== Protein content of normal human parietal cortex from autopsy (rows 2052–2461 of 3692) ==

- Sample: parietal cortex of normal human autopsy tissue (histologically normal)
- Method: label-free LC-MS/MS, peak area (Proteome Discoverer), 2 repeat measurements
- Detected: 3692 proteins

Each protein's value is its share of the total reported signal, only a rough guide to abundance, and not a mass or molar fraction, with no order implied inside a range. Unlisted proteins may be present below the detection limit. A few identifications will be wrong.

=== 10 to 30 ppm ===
Gene	Description
ABCF1	ATP-binding cassette sub-family F member 1
ACACA	Acetyl-CoA carboxylase 1
ACACB	Acetyl-CoA carboxylase 2
ACAD8	Isobutyryl-CoA dehydrogenase, mitochondrial
ACIN1	Apoptotic chromatin condensation inducer in the nucleus
ACOX1	Peroxisomal acyl-coenzyme A oxidase 1
ACSBG1	Long-chain-fatty-acid--CoA ligase ACSBG1
ACTR10	Actin-related protein 10
ADAM10	Disintegrin and metalloproteinase domain-containing protein 10
ADGRL3	Adhesion G protein-coupled receptor L3
ADPRS	ADP-ribosylhydrolase ARH3
ADRM1	Proteasomal ubiquitin receptor ADRM1
AGFG1	Arf-GAP domain and FG repeat-containing protein 1
AGO2	Protein argonaute-2
AGO3	Protein argonaute-3
AGO4	Protein argonaute-4
AGPAT1	1-acyl-sn-glycerol-3-phosphate acyltransferase alpha
AGPAT3	1-acyl-sn-glycerol-3-phosphate acyltransferase gamma
AIFM1	Apoptosis-inducing factor 1, mitochondrial
AIMP1	Aminoacyl tRNA synthase complex-interacting multifunctional protein 1
AKAP10	A-kinase anchor protein 10, mitochondrial
AKT1	RAC-alpha serine/threonine-protein kinase
AKT2	RAC-beta serine/threonine-protein kinase
AKT3	RAC-gamma serine/threonine-protein kinase
ALDH3A2	Aldehyde dehydrogenase family 3 member A2
ALYREF	THO complex subunit 4
AMER2	APC membrane recruitment protein 2
ANO6	Anoctamin-6
ANP32B	Acidic leucine-rich nuclear phosphoprotein 32 family member B
ANXA11	Annexin A11
ANXA3	Annexin A3
APBA2	Amyloid-beta A4 precursor protein-binding family A member 2
APOOL	MICOS complex subunit MIC27
APRT	Adenine phosphoribosyltransferase
ARFGEF1	Brefeldin A-inhibited guanine nucleotide-exchange protein 1
ARFGEF2	Brefeldin A-inhibited guanine nucleotide-exchange protein 2
ARFGEF3	Brefeldin A-inhibited guanine nucleotide-exchange protein 3
ARFIP2	Arfaptin-2
ARHGAP44	Rho GTPase-activating protein 44
ARHGEF4	Rho guanine nucleotide exchange factor 4
ARPP19	cAMP-regulated phosphoprotein 19
ASPH	Aspartyl/asparaginyl beta-hydroxylase
ATAD1	Outer mitochondrial transmembrane helix translocase
ATG5	Autophagy protein 5
ATXN10	Ataxin-10
BCAS3	BCAS3 microtubule associated cell migration factor
BCKDHB	2-oxoisovalerate dehydrogenase subunit beta, mitochondrial
BLMH	Bleomycin hydrolase
BPGM	Bisphosphoglycerate mutase
BRI3BP	BRI3-binding protein
BRSK1	Serine/threonine-protein kinase BRSK1
BTBD8	BTB/POZ domain-containing protein 8
C2CD2	C2 domain-containing protein 2
C8orf82	UPF0598 protein C8orf82
CACNA2D2	Voltage-dependent calcium channel subunit alpha-2/delta-2
CACNA2D3	Voltage-dependent calcium channel subunit alpha-2/delta-3
CACNG3	Voltage-dependent calcium channel gamma-3 subunit
CACNG8	Voltage-dependent calcium channel gamma-8 subunit
CALU	Calumenin
CAMKK2	Calcium/calmodulin-dependent protein kinase kinase 2
CAND2	Cullin-associated NEDD8-dissociated protein 2
CARMIL2	Capping protein, Arp2/3 and myosin-I linker protein 2
CBR4	3-oxoacyl-[acyl-carrier-protein] reductase
CBX3	Chromobox protein homolog 3
CCDC198	Factor associated with metabolism and energy
CD14	Monocyte differentiation antigen CD14
CDC42BPB	Serine/threonine-protein kinase MRCK beta
CENPV	Centromere protein V
CETN2	Centrin-2
CHCHD2	Coiled-coil-helix-coiled-coil-helix domain-containing protein 2
CHGB	Secretogranin-1
CKAP4	Cytoskeleton-associated protein 4
CLIC1	Chloride intracellular channel protein 1
CNTFR	Ciliary neurotrophic factor receptor subunit alpha
COL1A2	Collagen alpha-2(I) chain
COMTD1	Catechol O-methyltransferase domain-containing protein 1
COPB2	Coatomer subunit beta'
COPE	Coatomer subunit epsilon
COQ5	2-methoxy-6-polyprenyl-1,4-benzoquinol methylase, mitochondrial
COQ8A	Atypical kinase COQ8A, mitochondrial
COQ9	Ubiquinone biosynthesis protein COQ9, mitochondrial
CPEB3	Cytoplasmic polyadenylation element-binding protein 3
CPEB4	Cytoplasmic polyadenylation element-binding protein 4
CPNE1	Copine-1
CPPED1	Serine/threonine-protein phosphatase CPPED1
CRAT	Carnitine O-acetyltransferase
CSDE1	Cold shock domain-containing protein E1
CSNK2A2	Casein kinase II subunit alpha'
CTNND1	Catenin delta-1
CTPS1	CTP synthase 1
CTPS2	CTP synthase 2
CUL2	Cullin-2
CYB5B	Cytochrome b5 type B
CYB5R2	NADH-cytochrome b5 reductase 2
D2HGDH	D-2-hydroxyglutarate dehydrogenase, mitochondrial
DAAM1	Disheveled-associated activator of morphogenesis 1
DAAM2	Disheveled-associated activator of morphogenesis 2
DAG1	Dystroglycan 1
DCTN6	Dynactin subunit 6
DDX4	Probable ATP-dependent RNA helicase DDX4
DGKE	Diacylglycerol kinase epsilon
DHX15	ATP-dependent RNA helicase DHX15
DIABLO	Diablo IAP-binding mitochondrial protein
DIP2A	Disco-interacting protein 2 homolog A
DIP2B	Disco-interacting protein 2 homolog B
DIRAS1	GTP-binding protein Di-Ras1
DLG3	Disks large homolog 3
DLGAP3	Disks large-associated protein 3
DMAC2L	ATP synthase subunit s, mitochondrial
DOC2A	Double C2-like domain-containing protein alpha
DPH6	Diphthine--ammonia ligase
DTNA	Dystrobrevin alpha
EARS2	Nondiscriminating glutamyl-tRNA synthetase EARS2, mitochondrial
EIF2S2	Eukaryotic translation initiation factor 2 subunit 2
EIF2S3	Eukaryotic translation initiation factor 2 subunit 3
EIF3B	Eukaryotic translation initiation factor 3 subunit B
EIF3E	Eukaryotic translation initiation factor 3 subunit E
EIF4B	Eukaryotic translation initiation factor 4B
EIF4E	Eukaryotic translation initiation factor 4E
EIF4G1	Eukaryotic translation initiation factor 4 gamma 1
ELMO1	Engulfment and cell motility protein 1
ELOC	Elongin-C
EML2	Echinoderm microtubule-associated protein-like 2
ENAH	Protein enabled homolog
ENSA	Alpha-endosulfine
EPN2	Epsin-2
ERAP1	Endoplasmic reticulum aminopeptidase 1
ERC1	ELKS/Rab6-interacting/CAST family member 1
ERGIC1	Endoplasmic reticulum-Golgi intermediate compartment protein 1
ERI3	ERI1 exoribonuclease 3
ETF1	Eukaryotic peptide chain release factor subunit 1
ETFDH	Electron transfer flavoprotein-ubiquinone oxidoreductase, mitochondrial
ETHE1	Persulfide dioxygenase ETHE1, mitochondrial
EWSR1	RNA-binding protein EWS
EXOC4	Exocyst complex component 4
EXOC5	Exocyst complex component 5
EXOG	Nuclease EXOG, mitochondrial
FAAH	Fatty-acid amide hydrolase 1
FAF2	FAS-associated factor 2
FBL	rRNA 2'-O-methyltransferase fibrillarin
FBLL1	RNA 2'-O-methyltransferase FBLL1
FBXL16	F-box/LRR-repeat protein 16
FBXO41	F-box only protein 41
FCSK	L-fucose kinase
FLII	Protein flightless-1 homolog
FNTB	Protein farnesyltransferase subunit beta
FOLH1	Glutamate carboxypeptidase 2
FTH1	Ferritin heavy chain
FTL	Ferritin light chain
FXR1	RNA-binding protein FXR1
GABARAP	Gamma-aminobutyric acid receptor-associated protein
GABRA3	Gamma-aminobutyric acid receptor subunit alpha-3
GALC	Galactocerebrosidase
GALK1	Galactokinase
GALM	Galactose mutarotase
GART	Trifunctional purine biosynthetic protein adenosine-3
GCA	Grancalcin
GCDH	Glutaryl-CoA dehydrogenase, mitochondrial
GFRA2	GDNF family receptor alpha-2
GGA3	ADP-ribosylation factor-binding protein GGA3
GGT7	Glutathione hydrolase 7
GK	Glycerol kinase
GMPR	GMP reductase 1
GORASP2	Golgi reassembly-stacking protein 2
GPC1	Glypican-1
GPRIN1	G protein-regulated inducer of neurite outgrowth 1
GRIA1	Glutamate receptor 1
GRK3	G protein-coupled receptor kinase 3
GSDME	Gasdermin-E
GSPT1	Eukaryotic peptide chain release factor GTP-binding subunit ERF3A
GSTK1	Glutathione S-transferase kappa 1
GSTZ1	Maleylacetoacetate isomerase
GUCY1A1	Guanylate cyclase soluble subunit alpha-1
GYS1	Glycogen [starch] synthase, muscle
HABP4	Intracellular hyaluronan-binding protein 4
HARS1	Histidine--tRNA ligase, cytoplasmic
HDAC1	Histone deacetylase 1
HDAC2	Histone deacetylase 2
HDGFL3	Hepatoma-derived growth factor-related protein 3
HIP1R	Huntingtin-interacting protein 1-related protein
HLA-C	HLA class I histocompatibility antigen, C alpha chain
HNMT	Histamine N-methyltransferase
HNRNPUL2	Heterogeneous nuclear ribonucleoprotein U-like protein 2
HTT	Huntingtin
IGLON5	IgLON family member 5
IGSF21	Immunoglobulin superfamily member 21
INF2	Inverted formin-2
INPP5A	Inositol polyphosphate-5-phosphatase A
IRGQ	Immunity-related GTPase family Q protein
ITGB8	Integrin beta-8
ITIH4	Inter-alpha-trypsin inhibitor heavy chain H4
ITPK1	Inositol-tetrakisphosphate 1-kinase
IVD	Isovaleryl-CoA dehydrogenase, mitochondrial
KARS1	Lysine--tRNA ligase
KCNQ2	Potassium voltage-gated channel subfamily KQT member 2
KIFAP3	Kinesin-associated protein 3
KIFBP	KIF-binding protein
KPNA3	Importin subunit alpha-4
KTN1	Kinectin
LAMP1	Lysosome-associated membrane glycoprotein 1
LARP1	La-related protein 1
LARP1B	La-related protein 1B
LETMD1	LETM1 domain-containing protein 1
LRSAM1	E3 ubiquitin-protein ligase LRSAM1
LSM2	U6 snRNA-associated Sm-like protein LSm2
LYPLAL1	Lysophospholipase-like protein 1
MADD	MAP kinase-activating death domain protein
MAP1S	Microtubule-associated protein 1S
MAP4K4	Mitogen-activated protein kinase kinase kinase kinase 4
MAP6D1	MAP6 domain-containing protein 1
MARK1	Serine/threonine-protein kinase MARK1
MARK2	Serine/threonine-protein kinase MARK2
MARK3	MAP/microtubule affinity-regulating kinase 3
MARK4	MAP/microtubule affinity-regulating kinase 4
MAT2B	Methionine adenosyltransferase 2 subunit beta
MBLAC2	Acyl-coenzyme A thioesterase MBLAC2
MCAM	Cell surface glycoprotein MUC18
MECP2	Methyl-CpG-binding protein 2
MFF	Mitochondrial fission factor
MIX23	Protein MIX23
MLYCD	Malonyl-CoA decarboxylase, mitochondrial
MMS19	MMS19 nucleotide excision repair protein homolog
MOB1B	MOB kinase activator 1B
MOB4	MOB-like protein phocein
MROH1	Maestro heat-like repeat-containing protein family member 1
MRPL4	Large ribosomal subunit protein uL4m
MT-ATP8	ATP synthase F(0) complex subunit 8
MTCL1	Microtubule cross-linking factor 1
MTSS2	Protein MTSS 2
MYO1D	Unconventional myosin-Id
NAA15	N-alpha-acetyltransferase 15, NatA auxiliary subunit
NBEA	Neurobeachin
NCOA7	Nuclear receptor coactivator 7
NDUFAF5	Arginine-hydroxylase NDUFAF5, mitochondrial
NECAB1	N-terminal EF-hand calcium-binding protein 1
NECAB2	N-terminal EF-hand calcium-binding protein 2
NECAP1	Adaptin ear-binding coat-associated protein 1
NEO1	Neogenin
NGLY1	Peptide-N(4)-(N-acetyl-beta-glucosaminyl)asparagine amidase
NLN	Neurolysin, mitochondrial
NPEPL1	Probable aminopeptidase NPEPL1
NRBP1	Nuclear receptor-binding protein
NRBP2	Nuclear receptor-binding protein 2
NRXN2	Neurexin-2
NT5DC3	5'-nucleotidase domain-containing protein 3
NTPCR	Cancer-related nucleoside-triphosphatase
NUCB1	Nucleobindin-1
NUDT5	ADP-sugar pyrophosphatase
OCIAD1	OCIA domain-containing protein 1
OPA3	Optic atrophy 3 protein
OSBP	Oxysterol-binding protein 1
OSBPL8	Oxysterol-binding protein-related protein 8
OSBPL9	Oxysterol-binding protein-related protein 9
PAIP1	Polyadenylate-binding protein-interacting protein 1
PANK4	4'-phosphopantetheine phosphatase
PBDC1	Protein PBDC1
PCBD1	Pterin-4-alpha-carbinolamine dehydratase
PCLO	Protein piccolo
PCSK1	Neuroendocrine convertase 1
PDIA4	Protein disulfide-isomerase A4
PFKFB2	6-phosphofructo-2-kinase/fructose-2,6-bisphosphatase 2
PGBD5	PiggyBac transposable element-derived protein 5
PHPT1	14 kDa phosphohistidine phosphatase
PIP5K1A	Phosphatidylinositol 4-phosphate 5-kinase type-1 alpha
PKP4	Plakophilin-4
PMPCA	Mitochondrial-processing peptidase subunit alpha
PNP	Purine nucleoside phosphorylase
PNPO	Pyridoxine-5'-phosphate oxidase
PPFIA1	Liprin-alpha-1
PPFIA2	Liprin-alpha-2
PPM1E	Protein phosphatase 1E
PPM1F	Protein phosphatase 1F
PRCP	Lysosomal Pro-X carboxypeptidase
PRKAA2	5'-AMP-activated protein kinase catalytic subunit alpha-2
PRMT1	Protein arginine N-methyltransferase 1
PRMT5	Protein arginine N-methyltransferase 5
PSMA2	Proteasome subunit alpha type-2
PSMD5	26S proteasome non-ATPase regulatory subunit 5
PSMD7	26S proteasome non-ATPase regulatory subunit 7
PSMD9	26S proteasome non-ATPase regulatory subunit 9
PSME1	Proteasome activator complex subunit 1
PSME3	Proteasome activator complex subunit 3
PTGFRN	Prostaglandin F2 receptor negative regulator
PTPMT1	Phosphatidylglycerophosphatase and protein-tyrosine phosphatase 1
PTPRE	Receptor-type tyrosine-protein phosphatase epsilon
PTPRN	Receptor-type tyrosine-protein phosphatase-like N
PURB	Transcriptional regulator protein Pur-beta
RAB11FIP5	Rab11 family-interacting protein 5
RAB3GAP1	Rab3 GTPase-activating protein catalytic subunit
RAB6D	Ras-related protein Rab-6D
RAB9A	Ras-related protein Rab-9A
RAB9B	Ras-related protein Rab-9B
RABGAP1	Rab GTPase-activating protein 1
RALGAPB	Ral GTPase-activating protein subunit beta
RAPGEF4	Rap guanine nucleotide exchange factor 4
RARS1	Arginine--tRNA ligase, cytoplasmic
RETREG3	Reticulophagy regulator 3
RHEB	GTP-binding protein Rheb
RIDA	2-iminobutanoate/2-iminopropanoate deaminase
RIMS3	Regulating synaptic membrane exocytosis protein 3
RMDN3	Regulator of microtubule dynamics protein 3
RNPC3	RNA-binding region-containing protein 3
RPA2	Replication protein A 32 kDa subunit
RPL13A	Large ribosomal subunit protein uL13
RPL21	Large ribosomal subunit protein eL21
RPL37A	Large ribosomal subunit protein eL43
RPL8	Large ribosomal subunit protein uL2
RPS27	Small ribosomal subunit protein eS27
RPS27L	Ribosomal protein eS27-like
RSU1	Ras suppressor protein 1
RUNDC3A	RUN domain-containing protein 3A
RUVBL2	RuvB-like 2
SCAMP3	Secretory carrier-associated membrane protein 3
SCD5	Stearoyl-CoA desaturase 5
SCN5A	Sodium channel protein type 5 subunit alpha
SCYL3	Protein-associating with the carboxyl-terminal domain of ezrin
SEC24A	Protein transport protein Sec24A
SEC24B	Protein transport protein Sec24B
SERPING1	Plasma protease C1 inhibitor
SERPINH1	Serpin H1
SERPINI1	Neuroserpin
SGSM1	Small G protein signaling modulator 1
SHPK	Sedoheptulokinase
SHTN1	Shootin-1
SLC1A6	Excitatory amino acid transporter 4
SLC25A10	Mitochondrial dicarboxylate carrier
SLC27A1	Long-chain fatty acid transport protein 1
SLC44A1	Choline transporter-like protein 1
SLC7A5	Large neutral amino acids transporter small subunit 1
SLC8A1	Sodium/calcium exchanger 1
SLC9A6	Sodium/hydrogen exchanger 6
SNRNP200	U5 small nuclear ribonucleoprotein 200 kDa helicase
SNRPB	Small nuclear ribonucleoprotein-associated proteins B and B'
SNRPD1	Small nuclear ribonucleoprotein Sm D1
SNRPGP15	Putative small nuclear ribonucleoprotein G-like protein 15
SNTB2	Beta-2-syntrophin
SNU13	NHP2-like protein 1
SPAST	Spastin
SPATA13	Spermatogenesis-associated protein 13
SPECC1L	Cytospin-A
SQOR	Sulfide:quinone oxidoreductase, mitochondrial
SRGAP3	SLIT-ROBO Rho GTPase-activating protein 3
SRSF1	Serine/arginine-rich splicing factor 1
SRSF11	Serine/arginine-rich splicing factor 11
SRXN1	Sulfiredoxin-1
STARD10	START domain-containing protein 10
STK26	Serine/threonine-protein kinase 26
STK32C	Serine/threonine-protein kinase 32C
STK38L	Serine/threonine-protein kinase 38-like
STOM	Stomatin
STOML3	Stomatin-like protein 3
STRN	Striatin
STUB1	E3 ubiquitin-protein ligase CHIP
STXBP6	Syntaxin-binding protein 6
SUCLG2	Succinate--CoA ligase [GDP-forming] subunit beta, mitochondrial
SYNE1	Nesprin-1
SYT11	Synaptotagmin-11
TARS1	Threonine--tRNA ligase 1, cytoplasmic
TARS3	Threonine--tRNA ligase 2, cytoplasmic
TBC1D10B	TBC1 domain family member 10B
TCEAL3	Transcription elongation factor A protein-like 3
TCF25	Ribosome quality control complex subunit TCF25
TERF2IP	Telomeric repeat-binding factor 2-interacting protein 1
TGM2	Protein-glutamine gamma-glutamyltransferase 2
TJP1	Tight junction protein 1
TJP2	Tight junction protein 2
TMED9	Transmembrane emp24 domain-containing protein 9
TMEM126A	Transmembrane protein 126A
TMEM205	Transmembrane protein 205
TMEM94	Transmembrane protein 94
TMOD1	Tropomodulin-1
TNIK	TRAF2 and NCK-interacting protein kinase
TNPO3	Transportin-3
TOMM22	Mitochondrial import receptor subunit TOM22 homolog
TOP2A	DNA topoisomerase 2-alpha
TRAPPC9	Trafficking protein particle complex subunit 9
TRIO	Triple functional domain protein
TRNT1	CCA tRNA nucleotidyltransferase 1, mitochondrial
TSC22D2	TSC22 domain family protein 2
TSG101	Tumor susceptibility gene 101 protein
TTC9C	Tetratricopeptide repeat protein 9C
UBA5	Ubiquitin-like modifier-activating enzyme 5
UBE2Z	Ubiquitin-conjugating enzyme E2 Z
UBE3A	Ubiquitin-protein ligase E3A
UBQLN2	Ubiquilin-2
UBR4	E3 ubiquitin-protein ligase UBR4
UCHL5	Ubiquitin carboxyl-terminal hydrolase isozyme L5
UFD1	Ubiquitin recognition factor in ER-associated degradation protein 1
UFL1	E3 UFM1-protein ligase 1
UNC13A	Protein unc-13 homolog A
UQCC1	Ubiquinol-cytochrome c reductase complex assembly factor 1
USP9X	Ubiquitin carboxyl-terminal hydrolase 9X
VPS13C	Intermembrane lipid transfer protein VPS13C
VPS26A	Vacuolar protein sorting-associated protein 26A
VPS26C	Vacuolar protein sorting-associated protein 26C
VPS33B	Vacuolar protein sorting-associated protein 33B
VPS50	Syndetin
VPS51	Vacuolar protein sorting-associated protein 51 homolog
WARS1	Tryptophan--tRNA ligase, cytoplasmic
WASHC2A	WASH complex subunit 2A
WASHC2C	WASH complex subunit 2C
WASHC5	WASH complex subunit 5
WDFY1	WD repeat and FYVE domain-containing protein 1
WDR13	WD repeat-containing protein 13
WDR44	WD repeat-containing protein 44
WDR82	WD repeat-containing protein 82
WNK1	Serine/threonine-protein kinase WNK1
YY2	Transcription factor YY2
ZNF469	Zinc finger protein 469
ZYG11B	Protein zyg-11 homolog B